== CALB2, Calretinin in Homo sapiens [P22676] (entries 1 to 172 of 345) ==

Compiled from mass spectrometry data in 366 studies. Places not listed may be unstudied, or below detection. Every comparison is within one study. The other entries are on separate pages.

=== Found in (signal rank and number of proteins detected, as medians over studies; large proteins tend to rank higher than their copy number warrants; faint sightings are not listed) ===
  skin-derived mast cells  #130 of 4100 (1 study)
  medulla oblongata  #120 of 2900 (1 study)
  SNU-C5 cells (Homo sapiens with Escherichia coli)  #260 of 9100 (1 study)
  SNU-C5 cells  #250 of 8000 (1 study)
  cerebellar cortex  #140 of 1500 (1 study)
  stem cell-derived islets  #260 of 4700 (1 study)
  substantia nigra  #280 of 4800 (3 studies, 260 to 980)
  skin mast cells  #220 of 2900 (1 study)
  subcutaneous adipose tissue  #250 of 3100 (4 studies, 170 to 370)
  adipose tissue mast cells  #250 of 3000 (1 study)
  PSN1 cells  #470 of 8900 (1 study)
  frontal lobe  #270 of 3000 (1 study)
  cerebellum  #320 of 3700 (5 studies, 260 to 590)
  pancreatic stroma  #430 of 5300 (1 study)
  cultured adipocytes  #460 of 6000 (1 study)
  iPSC-derived astrocytes (Homo sapiens with JC polyomavirus)  #520 of 7600 (1 study)
  neurons  #490 of 5800 (1 study)
  MDA-MB-415 cells  #420 of 4000 (1 study)
  olfactory bulb  #370 of 3000 (2 studies, 120 to 620)
  NCI-H1568 cells  #580 of 7200 (1 study)
  exocrine pancreas parenchyma  #540 of 5900 (1 study)
  telencephalic organoids  #550 of 5900 (1 study)
  SW1990 cells  #600 of 7000 (1 study)
  EBC-1 cells  #510 of 5000 (2 studies, 130 to 900)
  granulosa cells  #460 of 4000 (4 studies, 290 to 490)
  epithelial cells  #390 of 2900 (1 study)
  Calu-3 cells (Homo sapiens with Severe acute respiratory syndrome coronavirus 2)  #640 of 7400 (4 studies, 340 to 1500)
  visceral adipose tissue  #370 of 2300 (3 studies, 180 to 580)
  HEL92.1.7 cells  #600 of 5800 (1 study)
  H226 cells  #450 of 3100 (1 study)
  retina  #510 of 4100 (2 studies, 470 to 560)
  intestinal epithelial cell monolayers  #600 of 5500 (1 study)
  HEL cells  #610 of 5500 (1 study)
  brainstem  #520 of 4000 (1 study)
  kidney perfusate  #150 of 310 (1 study)
  U2OS cells  #700 of 6400 (15 studies, middle half 380 to 1200)
  A375R cells  #670 of 5600 (1 study)
  mammary xenograft tumor (Homo sapiens with Mus musculus)  #830 of 8300 (1 study)
  synovial membrane  #760 of 7000 (1 study)
  skin organoid epidermis  #770 of 7100 (1 study)
  Purkinje cells  #540 of 3400 (1 study)
  lymph node perfusate  #360 of 1500 (1 study)
  breast  #740 of 5900 (3 studies, 540 to 2900)
  cancer cell lines  #790 of 6600 (1 study)
  LPS141 cells  #800 of 6600 (1 study)
  meninges  #500 of 2400 (1 study)
  differentiated neural progenitor cells  #790 of 5900 (1 study)
  intrahepatic cholangiocarcinoma cell lines  #530 of 2700 (1 study)
  luminal progenitor cells  #810 of 5800 (1 study)
  AsPC-1 cells  #680 of 4000 (3 studies, 360 to 730)
  LS180 cells  #1200 of 11000 (1 study)
  dentate gyrus  #820 of 4900 (1 study)
  enteroids  #940 of 6300 (1 study)
  HPAF-II cells  #740 of 3800 (2 studies, 700 to 770)
  adrenal gland  #950 of 6300 (3 studies, 760 to 1100)
  HT-29 cells  #1000 of 7500 (5 studies, 230 to 2700)
  A431/CCKBR cells  #720 of 3500 (1 study)
  pancreatic cancer cells  #980 of 6300 (1 study)
  iPSC-derived midbrain dopaminergic neurons  #1000 of 6800 (2 studies, 520 to 1500)
  double-positive cells  #980 of 5800 (1 study)
  dorsolateral prefrontal cortex  #690 of 2800 (1 study)
  prefrontal cortex  #950 of 5100 (2 studies, 940 to 970)
  ERα-CALUX cells  #940 of 4700 (1 study)
  testis  #870 of 3900 (2 studies, 770 to 980)
  subplate  #410 of 830 (1 study)
  pancreatic cancer cell lines  #850 of 3500 (1 study)
  NCI-H1975 cells  #1100 of 5500 (2 studies, 850 to 1300)
  premotor cortex  #900 of 3700 (1 study)
  hippocampus  #960 of 4100 (4 studies, 480 to 1700)
  MFM223 and MDA-MB-231 cells  #1300 of 6900 (1 study)
  cortical plate  #760 of 2600 (1 study)
  adrenal medulla  #740 of 2400 (1 study)
  K029A cells  #1200 of 6300 (1 study)
  temporal lobe  #940 of 3800 (1 study)
  MIA PaCa-2 cells  #1200 of 6100 (9 studies, middle half 820 to 1800)
  RKO cells  #1300 of 7000 (5 studies, 220 to 4800)
  frontal cortex  #950 of 3700 (5 studies, 660 to 2200)
  organotypic epidermis  #1300 of 6700 (1 study)
  Capan-2 cells  #780 of 2400 (3 studies, 540 to 860)
  middle temporal gyrus  #920 of 3200 (1 study)
  HCC1937 cells  #1000 of 4100 (1 study)
  H1975 cells  #880 of 3000 (1 study)
  hippocampal graft (Homo sapiens with Mus musculus)  #1400 of 7600 (1 study)
  jejunal enteroids  #1400 of 6700 (1 study)
  neural retina  #480 of 810 (1 study)
  OE33 cells  #1100 of 4600 (2 studies, 710 to 1500)
  parietal cortex  #1000 of 3700 (1 study)
  Calu-3 cells  #1500 of 7400 (2 studies, 1400 to 1500)
  occipital cortex  #1100 of 3800 (1 study)
  H441 cells  #1500 of 7700 (2 studies, 1300 to 1800)
  MDA-MB-231 cells  #1200 of 4600 (26 studies, middle half 790 to 2100)
  CFPAC-1 cells  #860 of 2100 (1 study)
  HaCaT cells (Homo sapiens with Human alphaherpesvirus 1)  #1400 of 5800 (1 study)
  follicular fluid  #610 of 980 (1 study)
  uterine fluid  #970 of 2400 (1 study)
  spinal cord  #570 of 820 (1 study)
  white matter  #1200 of 3100 (4 studies, 980 to 2400)
  cerebral cortex  #1400 of 4600 (4 studies, 510 to 1600)
  ovarian tumor  #1900 of 8100 (2 studies, 1100 to 2700)
  LM2 cells  #1900 of 7400 (1 study)
  sensorimotor cortex  #1200 of 3200 (1 study)
  intestinal organoid monolayers (Homo sapiens with microbial community)  #1800 of 6300 (1 study)
  UT-7 cells  #1700 of 5900 (1 study)
  cerebral organoids  #1700 of 5700 (6 studies, 490 to 2700)
  temporal cortex  #1600 of 4800 (2 studies, 1300 to 1900)
  pleura  #1700 of 5500 (1 study)
  amygdala  #980 of 1700 (1 study)
  skin  #1400 of 3600 (4 studies, 820 to 2100)
  medulloblastoma tumor  #2200 of 8300 (1 study)
  SUIT-2 cells  #1100 of 2100 (1 study)
  NCI-H2030 cells  #1800 of 5600 (2 studies, 390 to 3200)
  CA1 region of hippocampus  #1800 of 5300 (1 study)
  A375 cells  #1900 of 6200 (10 studies, middle half 1300 to 3200)
  glioblastoma cells  #2100 of 7200 (1 study)
  embryoid bodies  #1700 of 4700 (1 study)
  gastric cancer cell lines  #2100 of 7500 (1 study)
  pancreatic tumor  #2200 of 8200 (2 studies, 1900 to 2500)
  iPSC-derived dopaminergic neurons  #2300 of 8800 (1 study)
  HPNE cells  #1800 of 4900 (1 study)
  KM12 cells  #2100 of 6700 (1 study)
  U-87 MG cells  #2200 of 7900 (2 studies, 1600 to 2900)
  colon mucosa  #1600 of 3700 (4 studies, 1400 to 1800)
  prostate cancer cells  #2500 of 9600 (1 study)
  A431 cells  #2300 of 7900 (3 studies, 2100 to 2800)
  cortical organoids  #1800 of 4900 (4 studies, 940 to 2500)
  pancreatic β-like cell spheroids  #1300 of 2400 (1 study)
  KM12SM cells  #2200 of 6700 (1 study)
  colon organoids  #1500 of 3300 (3 studies, 1500 to 2000)
  medulloblastoma  #2400 of 7700 (2 studies, 2100 to 2700)
  BT-20 cells  #1800 of 4000 (1 study)
  DU145 cells  #2200 of 6200 (2 studies, 1500 to 3000)
  brain  #1900 of 4700 (5 studies, 580 to 2300)
  perirhinal cortex  #2100 of 4900 (1 study)
  induced neurons  #2800 of 8100 (2 studies, 1500 to 4100)
  pheochromocytoma cells  #1900 of 3600 (1 study)
  stem cell-derived cardiomyocyte aggregates  #2000 of 4000 (1 study)
  pancreas  #2600 of 6400 (1 study)
  entorhinal cortex  #2200 of 4800 (1 study)
  MelJuso cells  #1900 of 3400 (1 study)
  KM12C cells  #2700 of 6800 (1 study)
  colon  #2200 of 4400 (7 studies, 910 to 2600)
  GAMG cells  #2800 of 7000 (2 studies, 2000 to 3600)
  BT40 cells  #2300 of 4600 (1 study)
  teratoma  #2000 of 3400 (1 study)
  LN-229 cells  #1800 of 2900 (1 study)
  choroid plexus organoids  #2800 of 6300 (1 study)
  MDA-MB-468 cells  #2900 of 6700 (3 studies, 2700 to 7600)
  UM-UC-3 cells  #2500 of 5200 (1 study)
  HaCaT cells  #3000 of 7100 (4 studies, 1400 to 5800)
  HCT116 cells  #3000 of 7200 (13 studies, middle half 2800 to 3700)
  NCI-H660 cells  #3500 of 9500 (1 study)
  H1299 cells  #3300 of 7500 (2 studies, 2100 to 4500)
  MCF-7 cells  #3300 of 7700 (4 studies, 420 to 5000)
  2-cell embryo  #3000 of 6100 (1 study)
  germinal vesicle oocytes  #3000 of 6000 (1 study)
  BeWo b30 cells  #2400 of 4000 (1 study)
  ovarian carcinoma  #2600 of 4400 (1 study)
  right atrium  #2800 of 5200 (2 studies, 2500 to 3200)
  dermal fibroblasts  #3000 of 5900 (1 study)
  H4 cells  #2800 of 5100 (1 study)
  iPSC-derived cardiomyocytes  #3200 of 6500 (3 studies, 2800 to 4300)
  iPSC-derived cortical neurons  #3000 of 5500 (2 studies, 2600 to 3300)
  colorectal tumor  #4000 of 10000 (1 study)
  LX-2 cells  #3400 of 7300 (2 studies, 2200 to 4700)
  ARPE-19 cells  #3300 of 6600 (2 studies, 2300 to 4200)
  SK-MEL-147 cells  #3600 of 8000 (1 study)
  foreskin fibroblasts  #3900 of 9000 (1 study)
  liver  #3600 of 7500 (2 studies, 3200 to 3900)
  A549 cells (Homo sapiens with Human adenovirus C serotype 5)  #3200 of 5600 (1 study)
  WaGa cells (Homo sapiens with Merkel cell polyomavirus)  #2700 of 4000 (1 study)
  thoracic aorta  #3500 of 6800 (1 study)
  KGN cells  #2800 of 4200 (2 studies, 2300 to 3200)